# NCU03757 (60S ribosomal protein L4-A) in Neurospora crassa

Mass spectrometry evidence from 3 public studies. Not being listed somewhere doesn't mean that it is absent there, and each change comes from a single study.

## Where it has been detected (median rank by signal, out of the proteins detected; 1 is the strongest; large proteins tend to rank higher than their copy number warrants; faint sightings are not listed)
cultured cells; rank 20 of 3200 (2 studies, 19 to 20)
mycelium; rank 45 of 3600 (1 study)
conidia; rank 64 of 3600 (1 study)